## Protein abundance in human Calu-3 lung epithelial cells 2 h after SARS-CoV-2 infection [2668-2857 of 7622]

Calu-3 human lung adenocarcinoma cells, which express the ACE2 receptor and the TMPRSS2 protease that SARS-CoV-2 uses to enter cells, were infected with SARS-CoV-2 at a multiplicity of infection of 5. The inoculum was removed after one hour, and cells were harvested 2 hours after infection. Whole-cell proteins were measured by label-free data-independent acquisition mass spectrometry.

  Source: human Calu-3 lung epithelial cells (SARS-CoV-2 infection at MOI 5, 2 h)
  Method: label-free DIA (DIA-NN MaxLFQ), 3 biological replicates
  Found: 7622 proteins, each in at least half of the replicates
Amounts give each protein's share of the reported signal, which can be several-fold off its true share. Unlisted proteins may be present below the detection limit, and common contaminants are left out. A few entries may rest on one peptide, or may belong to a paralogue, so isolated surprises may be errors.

| rank | symbol | description | amount (ppm) | detected in |
| --- | --- | --- | --- | --- |
| 2668 | CPSF3 | Cleavage and polyadenylation specificity factor subunit 3 | 46 | 3/3 |
| 2669 | PPP1CC | Serine/threonine-protein phosphatase PP1-gamma catalytic subunit | 46 | 3/3 |
| 2670 | PPIL3 | Peptidyl-prolyl cis-trans isomerase-like 3 | 46 | 3/3 |
| 2671 | NT5DC3 | 5'-nucleotidase domain-containing protein 3 | 46 | 3/3 |
| 2672 | TJAP1 | Tight junction-associated protein 1 | 46 | 3/3 |
| 2673 | IVNS1ABP | Influenza virus NS1A-binding protein | 46 | 3/3 |
| 2674 | TRIOBP | TRIO and F-actin-binding protein | 46 | 3/3 |
| 2675 | NOSIP | Nitric oxide synthase-interacting protein | 46 | 3/3 |
| 2676 | MAPK13 | Mitogen-activated protein kinase 13 | 46 | 3/3 |
| 2677 | IWS1 | Protein IWS1 homolog | 46 | 3/3 |
| 2678 | ADD1 | Alpha-adducin | 46 | 3/3 |
| 2679 | UQCC2 | Ubiquinol-cytochrome c reductase complex assembly factor 2 | 46 | 3/3 |
| 2680 | RBM42 | RNA-binding protein 42 | 46 | 3/3 |
| 2681 | CNOT10 | CCR4-NOT transcription complex subunit 10 | 46 | 3/3 |
| 2682 | C1orf198 | Uncharacterized protein C1orf198 | 46 | 3/3 |
| 2683 | MRE11 | Double-strand break repair protein MRE11 | 46 | 3/3 |
| 2684 | CHTOP | Chromatin target of PRMT1 protein | 46 | 3/3 |
| 2685 | FBXO22 | F-box only protein 22 | 46 | 3/3 |
| 2686 | EARS2 | Nondiscriminating glutamyl-tRNA synthetase EARS2, mitochondrial | 46 | 3/3 |
| 2687 | GCDH | Glutaryl-CoA dehydrogenase, mitochondrial | 46 | 3/3 |
| 2688 | NELFA | Negative elongation factor A | 46 | 3/3 |
| 2689 | MRPS10 | Small ribosomal subunit protein uS10m | 46 | 3/3 |
| 2690 | GHDC | GH3 domain-containing protein | 46 | 3/3 |
| 2691 | STK38 | Serine/threonine-protein kinase 38 | 46 | 3/3 |
| 2692 | MAP7D1 | MAP7 domain-containing protein 1 | 46 | 3/3 |
| 2693 | THYN1 | Thymocyte nuclear protein 1 | 46 | 3/3 |
| 2694 | GALNT12 | Polypeptide N-acetylgalactosaminyltransferase 12 | 46 | 3/3 |
| 2695 | POLR2B | DNA-directed RNA polymerase II subunit RPB2 | 46 | 3/3 |
| 2696 | KLC2 | Kinesin light chain 2 | 46 | 3/3 |
| 2697 | TRIP12 | E3 ubiquitin-protein ligase TRIP12 | 46 | 3/3 |
| 2698 | ORMDL3 | ORM1-like protein 3 | 46 | 3/3 |
| 2699 | DDX47 | Probable ATP-dependent RNA helicase DDX47 | 45 | 3/3 |
| 2700 | ARK2N | Protein ARK2N | 45 | 3/3 |
| 2701 | MBTPS1 | Membrane-bound transcription factor site-1 protease | 45 | 2/3 |
| 2702 | HBS1L | HBS1-like protein | 45 | 3/3 |
| 2703 | WDR74 | WD repeat-containing protein 74 | 45 | 3/3 |
| 2704 | MRGBP | MRG/MORF4L-binding protein | 45 | 3/3 |
| 2705 | GRHPR | Glyoxylate reductase/hydroxypyruvate reductase | 45 | 3/3 |
| 2706 | EPHB6 | Ephrin type-B receptor 6 | 45 | 3/3 |
| 2707 | UTP3 | Something about silencing protein 10 | 45 | 3/3 |
| 2708 | HDHD3 | Haloacid dehalogenase-like hydrolase domain-containing protein 3 | 45 | 3/3 |
| 2709 | NPC1 | NPC intracellular cholesterol transporter 1 | 45 | 3/3 |
| 2710 | CTBP2 | C-terminal-binding protein 2 | 45 | 3/3 |
| 2711 | CRABP2 | Cellular retinoic acid-binding protein 2 | 45 | 3/3 |
| 2712 | RAB3GAP1 | Rab3 GTPase-activating protein catalytic subunit | 45 | 3/3 |
| 2713 | GOLGA3 | Golgin subfamily A member 3 | 45 | 3/3 |
| 2714 | YLPM1 | YLP motif-containing protein 1 | 45 | 3/3 |
| 2715 | SH3BGRL2 | SH3 domain-binding glutamic acid-rich-like protein 2 | 45 | 3/3 |
| 2716 | VPS51 | Vacuolar protein sorting-associated protein 51 homolog | 45 | 3/3 |
| 2717 | CNOT11 | CCR4-NOT transcription complex subunit 11 | 45 | 3/3 |
| 2718 | DHRS11 | Dehydrogenase/reductase SDR family member 11 | 45 | 3/3 |
| 2719 | CHRNB3 | Neuronal acetylcholine receptor subunit beta-3 | 45 | 3/3 |
| 2720 | SNX9 | Sorting nexin-9 | 45 | 3/3 |
| 2721 | PHIP | PH-interacting protein | 45 | 3/3 |
| 2722 | PTMS | Parathymosin | 45 | 3/3 |
| 2723 | DNTTIP2 | Deoxynucleotidyltransferase terminal-interacting protein 2 | 45 | 3/3 |
| 2724 | HSBP1 | Heat shock factor-binding protein 1 | 45 | 3/3 |
| 2725 | HKDC1 | Hexokinase HKDC1 | 45 | 3/3 |
| 2726 | POLR1G | DNA-directed RNA polymerase I subunit RPA34 | 45 | 3/3 |
| 2727 | LRATD2 | Protein LRATD2 | 45 | 3/3 |
| 2728 | SLIT1 | Slit homolog 1 protein | 45 | 3/3 |
| 2729 | RTKN | Rhotekin | 45 | 3/3 |
| 2730 | PLGRKT | Plasminogen receptor (KT) | 45 | 3/3 |
| 2731 | CDCP1 | CUB domain-containing protein 1 | 45 | 3/3 |
| 2732 | MRPL20 | Large ribosomal subunit protein bL20m | 45 | 3/3 |
| 2733 | UBXN1 | UBX domain-containing protein 1 | 45 | 3/3 |
| 2734 | MTMR1 | Phosphatidylinositol-3-phosphate phosphatase MTMR1 | 45 | 3/3 |
| 2735 | PTBP3 | Polypyrimidine tract-binding protein 3 | 45 | 3/3 |
| 2736 | IFIT3 | Interferon-induced protein with tetratricopeptide repeats 3 | 45 | 3/3 |
| 2737 | COX20 | Cytochrome c oxidase assembly protein COX20, mitochondrial | 45 | 3/3 |
| 2738 | FOXK1 | Forkhead box protein K1 | 45 | 3/3 |
| 2739 | PPAT | Amidophosphoribosyltransferase | 45 | 3/3 |
| 2740 | VKORC1 | Vitamin K epoxide reductase complex subunit 1 | 45 | 3/3 |
| 2741 | CEBPZ | CCAAT/enhancer-binding protein zeta | 45 | 3/3 |
| 2742 | PELP1 | Proline-, glutamic acid- and leucine-rich protein 1 | 45 | 3/3 |
| 2743 | CRK | Adapter molecule crk | 45 | 3/3 |
| 2744 | NUP43 | Nucleoporin Nup43 | 45 | 3/3 |
| 2745 | FAM241A | Uncharacterized protein FAM241A | 45 | 3/3 |
| 2746 | PUS7 | Pseudouridylate synthase 7 homolog | 44 | 3/3 |
| 2747 | LARS2 | Leucine--tRNA ligase, mitochondrial | 44 | 3/3 |
| 2748 | STK24 | Serine/threonine-protein kinase 24 | 44 | 3/3 |
| 2749 | NFYB | Nuclear transcription factor Y subunit beta | 44 | 3/3 |
| 2750 | AKAP9 | A-kinase anchor protein 9 | 44 | 3/3 |
| 2751 | GATD1 | Glutamine amidotransferase-like class 1 domain-containing protein 1 | 44 | 3/3 |
| 2752 | CLCC1 | Chloride channel CLIC-like protein 1 | 44 | 3/3 |
| 2753 | ARL2 | ADP-ribosylation factor-like protein 2 | 44 | 3/3 |
| 2754 | SERPING1 | Plasma protease C1 inhibitor | 44 | 3/3 |
| 2755 | DLGAP4 | Disks large-associated protein 4 | 44 | 3/3 |
| 2756 | BCAR1 | Breast cancer anti-estrogen resistance protein 1 | 44 | 3/3 |
| 2757 | SNX18 | Sorting nexin-18 | 44 | 3/3 |
| 2758 | ARHGEF12 | Rho guanine nucleotide exchange factor 12 | 44 | 3/3 |
| 2759 | MAD2L1 | Mitotic spindle assembly checkpoint protein MAD2A | 44 | 3/3 |
| 2760 | S100A14 | Protein S100-A14 | 44 | 3/3 |
| 2761 | MFF | Mitochondrial fission factor | 44 | 3/3 |
| 2762 | NAA25 | N-alpha-acetyltransferase 25, NatB auxiliary subunit | 44 | 3/3 |
| 2763 | NUBP1 | Cytosolic Fe-S cluster assembly factor NUBP1 | 44 | 3/3 |
| 2764 | PYCARD | Apoptosis-associated speck-like protein containing a CARD | 44 | 3/3 |
| 2765 | EEFSEC | Selenocysteine-specific elongation factor | 44 | 3/3 |
| 2766 | CASC3 | Protein CASC3 | 44 | 3/3 |
| 2767 | ALDH4A1 | Delta-1-pyrroline-5-carboxylate dehydrogenase, mitochondrial | 44 | 3/3 |
| 2768 | TSEN15 | tRNA-splicing endonuclease subunit Sen15 | 44 | 3/3 |
| 2769 | L2HGDH | L-2-hydroxyglutarate dehydrogenase, mitochondrial | 44 | 3/3 |
| 2770 | SCFD2 | Sec1 family domain-containing protein 2 | 44 | 3/3 |
| 2771 | DNMT1 | DNA (cytosine-5)-methyltransferase 1 | 44 | 3/3 |
| 2772 | SELENOF | Selenoprotein F | 44 | 3/3 |
| 2773 | ATAD1 | Outer mitochondrial transmembrane helix translocase | 44 | 3/3 |
| 2774 | AQR | RNA helicase aquarius | 44 | 3/3 |
| 2775 | CTBP1 | C-terminal-binding protein 1 | 44 | 3/3 |
| 2776 | AIDA | Axin interactor, dorsalization-associated protein | 44 | 3/3 |
| 2777 | GBE1 | 1,4-alpha-glucan-branching enzyme | 44 | 3/3 |
| 2778 | PHKB | Phosphorylase b kinase regulatory subunit beta | 43 | 3/3 |
| 2779 | ERBIN | Erbin | 43 | 3/3 |
| 2780 | EMC8 | ER membrane protein complex subunit 8 | 43 | 3/3 |
| 2781 | TNS3 | Tensin-3 | 43 | 3/3 |
| 2782 | AAAS | Aladin | 43 | 3/3 |
| 2783 | B3GALT5 | Beta-1,3-galactosyltransferase 5 | 43 | 3/3 |
| 2784 | SOS2 | Son of sevenless homolog 2 | 43 | 3/3 |
| 2785 | PATJ | InaD-like protein | 43 | 3/3 |
| 2786 | PDCL3 | Phosducin-like protein 3 | 43 | 3/3 |
| 2787 | CDC73 | Parafibromin | 43 | 3/3 |
| 2788 | RBCK1 | RanBP-type and C3HC4-type zinc finger-containing protein 1 | 43 | 3/3 |
| 2789 | EXOSC10 | Exosome complex component 10 | 43 | 3/3 |
| 2790 | PCBD2 | Pterin-4-alpha-carbinolamine dehydratase 2 | 43 | 3/3 |
| 2791 | MLKL | Mixed lineage kinase domain-like protein | 43 | 3/3 |
| 2792 | FAM20B | Glycosaminoglycan xylosylkinase | 43 | 3/3 |
| 2793 | ATP9A | Probable phospholipid-transporting ATPase IIA | 43 | 3/3 |
| 2794 | PFKFB2 | 6-phosphofructo-2-kinase/fructose-2,6-bisphosphatase 2 | 43 | 3/3 |
| 2795 | PUM3 | Pumilio homolog 3 | 43 | 3/3 |
| 2796 | MORF4L2 | Mortality factor 4-like protein 2 | 43 | 3/3 |
| 2797 | PDS5A | Sister chromatid cohesion protein PDS5 homolog A | 43 | 3/3 |
| 2798 | PEG10 | Retrotransposon-derived protein PEG10 | 43 | 3/3 |
| 2799 | KRAS | GTPase KRas | 43 | 3/3 |
| 2800 | FLAD1 | FAD synthase | 43 | 3/3 |
| 2801 | RAB4A | Ras-related protein Rab-4A | 43 | 3/3 |
| 2802 | CD9 | CD9 antigen | 43 | 3/3 |
| 2803 | NLE1 | Notchless protein homolog 1 | 43 | 3/3 |
| 2804 | VPS36 | Vacuolar protein-sorting-associated protein 36 | 43 | 3/3 |
| 2805 | CIAO2A | Cytosolic iron-sulfur assembly component 2A | 43 | 3/3 |
| 2806 | PDHX | Pyruvate dehydrogenase protein X component, mitochondrial | 43 | 3/3 |
| 2807 | POLE3 | DNA polymerase epsilon subunit 3 | 43 | 3/3 |
| 2808 | HMBS | Porphobilinogen deaminase | 43 | 3/3 |
| 2809 | EGFR | Epidermal growth factor receptor | 43 | 3/3 |
| 2810 | RFT1 | Man(5)GlcNAc(2)-PP-dolichol translocation protein RFT1 | 43 | 3/3 |
| 2811 | PCM1 | Pericentriolar material 1 protein | 43 | 3/3 |
| 2812 | ZC3H3 | Zinc finger CCCH domain-containing protein 3 | 43 | 3/3 |
| 2813 | GID8 | Glucose-induced degradation protein 8 homolog | 43 | 3/3 |
| 2814 | PPP2CB | Serine/threonine-protein phosphatase 2A catalytic subunit beta isoform | 43 | 3/3 |
| 2815 | DCDC2 | Doublecortin domain-containing protein 2 | 42 | 3/3 |
| 2816 | OSBPL9 | Oxysterol-binding protein-related protein 9 | 42 | 3/3 |
| 2817 | ZNF598 | E3 ubiquitin-protein ligase ZNF598 | 42 | 3/3 |
| 2818 | NDUFS6 | NADH dehydrogenase [ubiquinone] iron-sulfur protein 6, mitochondrial | 42 | 3/3 |
| 2819 | FTO | Alpha-ketoglutarate-dependent dioxygenase FTO | 42 | 3/3 |
| 2820 | CUL1 | Cullin-1 | 42 | 3/3 |
| 2821 | NT5C2 | Cytosolic purine 5'-nucleotidase | 42 | 3/3 |
| 2822 | NFYC | Nuclear transcription factor Y subunit gamma | 42 | 3/3 |
| 2823 | ADNP | Activity-dependent neuroprotector homeobox protein | 42 | 3/3 |
| 2824 | POLR1D | DNA-directed RNA polymerases I and III subunit RPAC2 | 42 | 3/3 |
| 2825 | SLC35A4 | SLC35A4 upstream open reading frame protein | 42 | 3/3 |
| 2826 | BRD3 | Bromodomain-containing protein 3 | 42 | 3/3 |
| 2827 | CORO1A | Coronin-1A | 42 | 3/3 |
| 2828 | NUP35 | Nucleoporin NUP35 | 42 | 3/3 |
| 2829 | AMFR | E3 ubiquitin-protein ligase AMFR | 42 | 3/3 |
| 2830 | MRPS16 | Small ribosomal subunit protein bS16m | 42 | 3/3 |
| 2831 | SLC25A15 | Mitochondrial ornithine transporter 1 | 42 | 3/3 |
| 2832 | MT-ND1 | NADH-ubiquinone oxidoreductase chain 1 | 42 | 3/3 |
| 2833 | ARMC10 | Armadillo repeat-containing protein 10 | 42 | 3/3 |
| 2834 | PLA2G4A | Cytosolic phospholipase A2 | 42 | 3/3 |
| 2835 | LRPAP1 | Alpha-2-macroglobulin receptor-associated protein | 42 | 3/3 |
| 2836 | LPCAT1 | Lysophosphatidylcholine acyltransferase 1 | 42 | 3/3 |
| 2837 | HOOK1 | Protein Hook homolog 1 | 42 | 3/3 |
| 2838 | ATP2B1 | Plasma membrane calcium-transporting ATPase 1 | 42 | 3/3 |
| 2839 | EML3 | Echinoderm microtubule-associated protein-like 3 | 42 | 3/3 |
| 2840 | MIPEP | Mitochondrial intermediate peptidase | 42 | 3/3 |
| 2841 | SH3RF1 | E3 ubiquitin-protein ligase SH3RF1 | 42 | 3/3 |
| 2842 | STXBP3 | Syntaxin-binding protein 3 | 42 | 3/3 |
| 2843 | ATP6V1H | V-type proton ATPase subunit H | 42 | 3/3 |
| 2844 | PDCD11 | Protein RRP5 homolog | 42 | 3/3 |
| 2845 | THOP1 | Thimet oligopeptidase | 42 | 3/3 |
| 2846 | GOLGA2 | Golgin subfamily A member 2 | 42 | 3/3 |
| 2847 | RAC2 | Ras-related C3 botulinum toxin substrate 2 | 42 | 3/3 |
| 2848 | QPCTL | Glutaminyl-peptide cyclotransferase-like protein | 42 | 3/3 |
| 2849 | SF3B6 | Splicing factor 3B subunit 6 | 42 | 3/3 |
| 2850 | ITPRID2 | Protein ITPRID2 | 42 | 3/3 |
| 2851 | C8orf33 | UPF0488 protein C8orf33 | 42 | 3/3 |
| 2852 | EMC7 | Endoplasmic reticulum membrane protein complex subunit 7 | 42 | 3/3 |
| 2853 | IRF2BP1 | Interferon regulatory factor 2-binding protein 1 | 42 | 3/3 |
| 2854 | UTRN | Utrophin | 42 | 3/3 |
| 2855 | MMP7 | Matrilysin | 42 | 3/3 |
| 2856 | NUP54 | Nucleoporin p54 | 42 | 3/3 |
| 2857 | ERGIC2 | Endoplasmic reticulum-Golgi intermediate compartment protein 2 | 42 | 3/3 |